**Mrpl2 – Large ribosomal subunit protein uL2m, Mus musculus [Q9D773]**

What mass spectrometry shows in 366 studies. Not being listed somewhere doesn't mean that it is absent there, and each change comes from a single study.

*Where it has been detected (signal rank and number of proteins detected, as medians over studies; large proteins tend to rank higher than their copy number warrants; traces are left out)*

• monocytic MDSCs	#200 of 1900 (1 study)
• immortalized macrophages	#770 of 4900 (1 study)
• Y1 cells	#680 of 3400 (1 study)
• cardiomyocytes	#1100 of 5800 (2 studies, 1000 to 1200)
• hepatocytes	#1600 of 6600 (3 studies, 1100 to 2300)
• small intestine epithelium	#1300 of 4200 (2 studies, 1300 to 1400)
• left ventricle	#1400 of 4800 (5 studies, 1400 to 2000)
• right ventricle	#1400 of 4900 (3 studies, 1300 to 2000)
• muscle-tendon junction	#1200 of 3400 (1 study)
• intestinal crypts	#1300 of 3800 (2 studies, 750 to 1800)
• brown adipose tissue	#1500 of 4500 (10 studies, middle half 1400 to 1700)
• intestinal epithelial cells	#1900 of 7300 (1 study)
• B16-F10 cells	#1900 of 7400 (1 study)
• hematopoietic progenitor cells	#1900 of 6600 (1 study)
• cardiac outflow tract	#1900 of 6200 (1 study)
• left atrium	#1800 of 5300 (2 studies, 1700 to 1800)
• J774A.1 cells	#1900 of 5900 (1 study)
• kidney tubules	#1900 of 6100 (2 studies, 1800 to 2000)
• colon epithelial cells	#1900 of 5800 (4 studies, 1200 to 2300)
• activated CD4+ T cells	#1800 of 4800 (1 study)
• immortalized bone marrow-derived macrophages	#1600 of 3900 (4 studies, 1400 to 2800)
• heart left ventricle	#1900 of 5000 (3 studies, 1300 to 3500)
• colon	#2500 of 8800 (3 studies, 2200 to 3100)
• skeletal muscle	#1700 of 4200 (6 studies, 460 to 3600)
• IMG microglial cells	#2400 of 7700 (2 studies, 2000 to 2700)
• right atrium	#2000 of 5500 (2 studies, 1800 to 2200)
• pancreatic cancer organoids	#1900 of 5100 (1 study)
• jejunum	#2000 of 5400 (3 studies, 1700 to 2800)
• intestinal organoids	#2100 of 5300 (2 studies, 1400 to 2700)
• Neuro-2a cells	#2400 of 7200 (2 studies, 2200 to 2700)
• neuroblastoma tumor	#2600 of 8200 (2 studies, 2100 to 3100)
• NSC-34 cells	#2300 of 6300 (1 study)
• colon epithelium (Mus musculus with Citrobacter rodentium)	#2300 of 6300 (1 study)
• mIMCD-3 cells	#2100 of 5100 (2 studies, 2000 to 2100)
• heart infarct border zone	#1600 of 2900 (1 study)
• heart	#2000 of 4400 (20 studies, middle half 1400 to 2400)
• tenocytes	#2400 of 6200 (1 study)
• KP-1 cells	#1800 of 3600 (1 study)
• spinal cord stem cell cultures	#2700 of 7700 (1 study)
• Ba/F3 cells	#2200 of 5300 (2 studies, 1700 to 2700)
• Purkinje cells	#1600 of 2600 (1 study)
• blood progenitor cells	#2800 of 8300 (1 study)
• lymph node T cells	#2600 of 7000 (1 study)
• cancer-associated fibroblasts	#2300 of 5500 (1 study)
• muscle stem cells	#2600 of 6900 (1 study)
• N9 microglia	#2500 of 6300 (1 study)
• cultured hippocampal neurons	#2100 of 4400 (1 study)
• posterior presomitic mesoderm	#2700 of 7400 (1 study)
• primary myoblasts	#2300 of 5000 (2 studies, 2200 to 2400)
• Hepa 1-6 cells	#2500 of 6100 (2 studies, 1100 to 3900)
• kidney	#2500 of 5800 (16 studies, middle half 1900 to 3300)
• C2C12 myotubes	#2400 of 5300 (2 studies, 1200 to 3600)
• colon (Mus musculus with Citrobacter rodentium)	#2200 of 4700 (1 study)
• neural stem cells	#2600 of 6500 (2 studies, 2100 to 3100)
• Th17 cells	#2500 of 6000 (1 study)
• dorsal root ganglion	#3100 of 8800 (2 studies, 2300 to 3900)
• anterior presomitic mesoderm	#2900 of 7500 (1 study)
• RAW264.7 cells	#2400 of 5300 (3 studies, 2000 to 2900)
• somites	#2900 of 7500 (1 study)
• cortical cultures	#2100 of 4200 (1 study)
• cortical neurons	#2700 of 6500 (4 studies, 2300 to 4600)
• C2C12 cells	#2600 of 6100 (2 studies, 2400 to 2700)
• gastric epithelial cells	#2200 of 4400 (1 study)
• retinal progenitor cells	#2300 of 4700 (1 study)
• MEF cells	#2500 of 5100 (1 study)
• embryo head	#3000 of 7400 (1 study)
• head	#2600 of 5800 (1 study)
• Th2 cells	#2900 of 7100 (1 study)
• small intestine	#2700 of 6000 (2 studies, 2600 to 2800)
• primary neurons	#3300 of 9200 (1 study)
• gastrocnemius muscle	#2400 of 4700 (2 studies, 2000 to 2800)
• epididymal white adipose tissue	#2400 of 4800 (1 study)
• spinal cord macrophages	#3200 of 8400 (1 study)
• CD8+ T cells	#2900 of 6700 (11 studies, middle half 2400 to 3500)
• Pfa1 cells	#2300 of 4100 (1 study)
• mini-oocytes	#2800 of 6000 (1 study)
• marginal zone B cells	#2500 of 4900 (1 study)
• splenic marginal zone B cells	#2500 of 4900 (1 study)
• embryo	#2700 of 5700 (1 study)
• microglia	#1900 of 2800 (3 studies, 660 to 4000)
• GT1-7 cells	#2300 of 4200 (1 study)
• cortical cultures (Mus musculus with Human alphaherpesvirus 1)	#2300 of 4100 (1 study)
• liver	#2700 of 5400 (56 studies, middle half 2100 to 3300)
• splenic red pulp macrophages	#2900 of 6400 (1 study)
• BMA3.1A7 cells	#2800 of 5500 (1 study)
• fibroblasts	#3000 of 6400 (2 studies, 2200 to 3700)
• embryonic stem cells	#2700 of 5200 (21 studies, middle half 2300 to 3200)
• osteoclasts	#2200 of 3400 (1 study)
• T cells	#3100 of 6800 (2 studies, 2100 to 4100)
• proximal colon	#2900 of 5900 (1 study)
• cerebellum	#3100 of 6600 (5 studies, 720 to 4500)
• embryonic fibroblasts	#3200 of 6800 (14 studies, middle half 2300 to 3600)
• soleus muscle	#2700 of 4900 (4 studies, 2200 to 2900)
• Hoxb8 progenitor cells	#2700 of 4800 (1 study)
• thoracic aorta	#3500 of 7900 (1 study)
• bone marrow pro/pre-B cells	#2500 of 4200 (1 study)
• subcutaneous adipose tissue	#3700 of 8700 (1 study)
• hepatoma cells	#3700 of 8600 (1 study)
• LLC cells	#2900 of 5500 (1 study)
• distal colon	#3100 of 6000 (1 study)
• thymus	#3500 of 7900 (2 studies, 2900 to 4200)
• cecum	#2600 of 4200 (1 study)
• lung adenocarcinoma cells	#3000 of 5500 (1 study)
• bone marrow	#3600 of 7600 (2 studies)
• LM3 cells	#3100 of 5800 (1 study)
• large intestine	#3500 of 7300 (1 study)
• muscle	#2400 of 3500 (1 study)
• gastruloids	#3100 of 5500 (1 study)
• pancreatic cancer cells	#3500 of 7100 (1 study)
• glomerulus	#3000 of 5100 (4 studies, 2300 to 3400)
• cytotoxic T cells	#3400 of 6600 (5 studies, 3000 to 3700)
• ileum	#3300 of 6100 (1 study)
• NIH-3T3 cells	#3400 of 6200 (4 studies, 780 to 4100)
• spermatogonia	#3300 of 5900 (2 studies, 2700 to 3900)
• pluripotent stem cells	#3600 of 7000 (1 study)
• adipose tissue	#3500 of 6500 (1 study)
• visceral adipose tissue	#4000 of 8700 (1 study)
• liver-recruited macrophages	#3000 of 4600 (1 study)
• BV-2 cells	#3400 of 6200 (3 studies, 2100 to 3900)
• kidney glomerulus	#4100 of 8800 (1 study)
• diaphragm	#3400 of 6100 (1 study)
• olfactory bulb	#3200 of 5200 (2 studies, 2100 to 4300)
• T-cell blasts	#2800 of 4100 (1 study)
• stomach	#3900 of 7700 (3 studies, 3700 to 4400)
• hippocampus	#3700 of 6700 (9 studies, middle half 3500 to 4200)
• spleen	#4000 of 8100 (7 studies, 3500 to 5200)
• round spermatids	#3800 of 7000 (1 study)
• kidney medullary cells	#2900 of 4200 (1 study)
• ML-1 cells	#3800 of 7000 (1 study)
• CD4+ T cells	#3800 of 7100 (6 studies, 3000 to 4100)
• preosteoclasts	#3400 of 5600 (1 study)
• pancreatic epithelial cells	#3400 of 5400 (1 study)
• intestine	#4200 of 8000 (1 study)
• striatum	#4000 of 7200 (4 studies, 700 to 4500)
• cortical astrocytes	#3800 of 6500 (1 study)
• B16 cells	#3500 of 5600 (1 study)
• pelvis	#3700 of 6100 (1 study)
• dentate gyrus	#3300 of 4700 (1 study)
• hypothalamus	#3900 of 6600 (2 studies, 3800 to 4000)
• bone marrow-derived macrophages	#3800 of 6300 (6 studies, 520 to 4300)
• MIN6 cells	#4400 of 8300 (1 study)
• hippocampal neurons	#4200 of 7300 (2 studies, 3900 to 4500)
• peritoneal macrophages	#4000 of 6800 (1 study)
• cultured microglia	#4100 of 7000 (1 study)
• spinal cord neural stem cells	#3600 of 5400 (1 study)
• brain	#4100 of 6900 (14 studies, middle half 3700 to 4600)
• MH22a cells	#4000 of 6300 (1 study)
• cerebral cortex	#4200 of 6900 (4 studies, 3600 to 4200)
• gonadal adipose tissue	#4100 of 6400 (1 study)
• bone marrow inflammatory monocytes	#4200 of 6700 (1 study)
• B cells	#4200 of 6800 (2 studies, 3700 to 4800)
• spermatocytes	#4300 of 7000 (1 study)
• activated B cells	#4600 of 7800 (2 studies, 3900 to 5200)
• prefrontal cortex	#4100 of 6300 (2 studies, 3800 to 4500)
• CGR8 cells	#4100 of 6000 (1 study)
• γδT17 cells	#4100 of 6100 (1 study)
• testis	#5000 of 8400 (3 studies, 3600 to 5300)
• gonadal white adipocytes	#4800 of 7600 (1 study)
• thalamus	#5200 of 8800 (1 study)
• ovary	#5100 of 7900 (1 study)
• lung	#5500 of 8400 (5 studies, 3800 to 6000)
• hippocampal graft (Homo sapiens with Mus musculus)	#5300 of 7600 (1 study)
• glomeruli	#6000 of 9700 (1 study)

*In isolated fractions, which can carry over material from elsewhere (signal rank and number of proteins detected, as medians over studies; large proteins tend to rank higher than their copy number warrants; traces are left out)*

• brain, extracellular vesicles	#430 of 3700 (1 study)
• macrophages, ribosomes	#280 of 1400 (1 study)
• heart, mitochondria	#380 of 1300 (3 studies, 290 to 490)
• heart, decellularized extracellular matrix	#580 of 2600 (1 study)
• heart left ventricle, soluble fraction	#980 of 5500 (1 study)
• heart, membranes	#730 of 2700 (1 study)
• mesothelial cells, membranes	#1100 of 6000 (1 study)
• brown adipose tissue, mitochondria	#990 of 4300 (1 study)
• small intestinal epithelial cells, membranes	#1300 of 6400 (1 study)
• bone marrow, membranes	#1900 of 8900 (1 study)
• embryonic stem cells, nucleus	#1700 of 6700 (1 study)

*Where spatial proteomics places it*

• mitochondrion	cortical neurons, E14TG2a cells, RAW264.7 cells

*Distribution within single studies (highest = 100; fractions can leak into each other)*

• right ventricle 100, left ventricle 72, left atrium 45, right atrium 35
• kidney 100, lung 25
• heart 100, small intestine 77, kidney 53, large intestine 51, down to subcutaneous white adipose tissue 30
• dorsal spinal cord 100, dorsal root ganglion 23, sciatic nerve 4
• fractions of 4T1 cells: motile vesicles 100, blebbisomes 75, 2800 g pellet 14, small extracellular vesicles 11, down to large extracellular vesicles 7

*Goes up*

• activated vs naive — primary B cells from mouse lymph nodes — 1.7x (n=3)
• LPS and IL-4 (24 h) vs naive — CD19+ B cells sorted from lymph nodes of adult C57BL/6 mice — 1.6x (n=3)
• anti-CD40 + IL-4 (40 h) vs naive — B cells purified from lymph nodes of adult C57BL/6 mice — 2.4x (n=3)
• anti-IgM (40 h) vs naive — B cells purified from lymph nodes of adult C57BL/6 mice — 2.1x (n=3)
• anti-IgM + anti-CD40 (40 h) vs naive — B cells purified from lymph nodes of adult C57BL/6 mice — 2.1x (n=3)
• anti-IgM + anti-CD40 + IL-4 (40 h) vs naive — B cells purified from lymph nodes of adult C57BL/6 mice — 2.5x (n=3)
• anti-IgM + IL-4 (40 h) vs naive — B cells purified from lymph nodes of adult C57BL/6 mice — 2.7x (n=3)
• CD3/CD28 stimulation for 48 h vs not stimulated, Foxk1 knockout — CD8+ T cells from wild-type mice — 1.6x (n=4)
• DSS colitis day 80 vs healthy — decellularized extracellular matrix of colon from mice — 2.8x (n=5)
• CYLD-deficient vs wild-type, day 3 of reprogramming — mouse embryonic fibroblasts and early iPSC colonies during reprogramming with Yamanaka factors — 1.6x (n=3)
• CYLD-deficient vs wild-type, day 4 of reprogramming — mouse embryonic fibroblasts and early iPSC colonies during reprogramming with Yamanaka factors — 1.6x (n=3)
• Clpp knockout vs control, both with non-targeting siRNA — immortalized mouse embryonic fibroblasts — quantified only in CLPP KO (n=3)
• Lonp1 siRNA knockdown (48 h) vs non-targeting siRNA — immortalized mouse embryonic fibroblasts — quantified only in LONP1 KD (n=3)
• Clpp knockout plus Lonp1 knockdown vs control — immortalized mouse embryonic fibroblasts — quantified only in CLPP KO + LONP1 KD (n=3)
• COX10 knockout vs wild type — gastrocnemius muscle of adult male mice — 3.1x (n=3)
• cardiac-specific Cox10 knockout vs wild type — heart of young mice — 1.4x (n=5)
• Lrpprc knockout vs control — Percoll-purified mitochondria from hearts of mice — 1.6x (n=3)
• liver-specific Lonp1 knockout vs wild type — liver of mice — 3.2x (n=3)
• 4F mini-oocytes (day 21) vs in vivo fully grown oocytes — oocyte-like cells (mini-oocytes) induced in culture from mouse embryonic stem cells vs fully grown oocytes collected from ovaries of mice — 2.1x (n=3)
• 8F mini-oocytes (day 21) vs in vivo fully grown oocytes — oocyte-like cells (mini-oocytes) induced in culture from mouse embryonic stem cells vs fully grown oocytes collected from ovaries of mice — 2.3x (n=3)
• monocytic MDSC vs TAM — purified monocytic myeloid-derived suppressor cells differentiated ex vivo from bone marrow of C57BL/6 mice vs ex vivo differentiated bone marrow-derived myeloid cells of C57BL/6 mice cultured in B16F0-MCSF conditioned medium — 3.2x (n=3)
• anoxia vs normoxia, both in soft collagen matrix — NIH 3T3 mouse fibroblasts embedded in 3D collagen type I matrices — 1.5x (n=3)
• zygotene vs leptotene spermatocytes — sorted male germ cells from mouse testis — 1.7x (n=3)
• cold (5 °C) vs thermoneutral (30 °C), 3 weeks — subcutaneous white adipose tissue of male C57BL/6J mice — 3.4x (n=5)

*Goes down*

• high-fat diet vs normal chow diet — interscapular brown adipose tissue of mice — 1.4x (n=4)
• sorafenib vs DMSO — C2C12 mouse myotubes — 1.9x (n=3)
• Usp30 knockout vs wild type, IL-2 maintained — in vitro activated cytotoxic T lymphocytes from mouse, maintained in IL-2 — 4.9x (n=4)
• Usp30 knockout vs wild type, both restimulated with anti-CD3 for 4.5 h — in vitro activated cytotoxic T lymphocytes from mouse, maintained in IL-2 — 3.2x (n=4)
• Usp30 knockout vs wild type, both restimulated with anti-CD3 for 4.5 h plus cycloheximide — in vitro activated cytotoxic T lymphocytes from mouse, maintained in IL-2 — 6.4x (n=4)
• 1.5 mM IMT (48 h) vs untreated control — mouse embryonic fibroblasts — quantified only in control siRNA (n=4)
• Ssbp1 knockout vs control — ultrapure mitochondria isolated from hearts of 17-week-old mice — 2x (n=5)
• Twnk knockout vs control — Percoll-purified mitochondria from hearts of mice — quantified only in Twnk control (n=3)
• Rbm20 R636Q knock-in vs wild type — NP-40 soluble fraction of left ventricles of 14-17 week old mice — 1.5x (n=6)
• Pam3CSK4 priming then transfected lipid IVa vs untreated — immortalized bone-marrow-derived macrophages from mice — 4.2x (n=3)
• IMT vs vehicle, both on a chow diet — liver tissue of adult male C57BL/6N mice on a chow diet — 5.5x (n=3)
• IMT vs vehicle, both on a high-fat diet — liver tissue of adult male C57BL/6N mice on a high-fat diet — 7.7x (n=3)
• IMT vs vehicle, both on a chow diet — ultrapure mitochondria isolated from liver of adult male C57BL/6N mice on a chow diet — 4x (n=3)
• IMT vs vehicle, both on a high-fat diet — ultrapure mitochondria isolated from liver of adult male C57BL/6N mice on a high-fat diet — 4.8x (n=3)
• hepatocyte Tsc1 knockout with RagA GTP vs wild type — livers of adult female mice after 24 h fasting — 1.3x (n=4)
• hepatocyte-specific Atg7 knockout vs control — cytoplasmic fraction of livers from 3-month-old C57BL/6 mice — 1.9x
• IL-4 vs untreated — cultured primary mouse mast cells — 2.2x (n=4)
• IgE and IL-4 vs untreated — cultured primary mouse mast cells — 2.5x (n=4)
• IgE and IL-33 vs untreated — cultured primary mouse mast cells — 1.9x (n=4)
• IgE, IL-4 and IL-33 vs untreated — cultured primary mouse mast cells — 5.2x (n=4)
• Cln3Δex7/8 homozygous vs control, at 3 months of age — acutely isolated (CD11b MACS) microglia from mice — 3.9x (n=5)
• postnatal day 5 vs day 2 — oocytes isolated from mouse ovaries — 1.6x (n=6)
• Mfn2 knockout vs control, at 8 weeks — YFP-high sorted Purkinje neurons of mice — 3.3x (n=3)
• Pkp2 conditional knockout vs control — right ventricle of mice — 1.4x (n=5)

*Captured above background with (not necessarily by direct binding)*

• UV cross-linked vs non-cross-linked, wild type — RNA-bound peptides from brain cells of 12-week-old wild-type and R6/2 Huntington's disease model mice — quantified only in WT UV (n=5)
• UV cross-linked vs non-cross-linked, R6/2 model — RNA-bound peptides from brain cells of 12-week-old wild-type and R6/2 Huntington's disease model mice — quantified only in HD UV (n=5)
• Mta3-FLAG pull-down vs untagged control pull-down — anti-FLAG pull-downs from nuclear extracts of mouse E14 embryonic stem cells — 3.1x (n=3, technical repeats)
• TRIB3-tGFP pull-down vs tGFP alone — TurboGFP-Trap pull-downs from mouse IBA brown pre-adipocyte cells with doxycycline-inducible tGFP constructs — 3.3x (n=3)

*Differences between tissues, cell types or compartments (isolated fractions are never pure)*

• MoVes vs small EVs — extracellular vesicles from mouse 4T1 breast cancer cells — 10x higher (n=3)
• MoVes vs large EVs — extracellular vesicles from mouse 4T1 breast cancer cells — 13x higher (n=3)
• dorsal spinal cord vs dorsal root ganglia — Mus musculus — 4.3x higher (n=6)
• kidney vs brain — Mus musculus — 1.4x higher (n=2)
• left atrium vs left ventricle — heart tissue of mice — 1.6x lower (n=3)
• liver vs brain — Mus musculus — 1.4x higher (n=2)
• lung vs kidney — Mus musculus — 4.1x lower (n=3)
• nucleus vs cytosol — mouse neural stem cells — 1.7x higher (n=4)
• right atrium vs right ventricle — heart tissue of mice — 2.9x lower (n=3)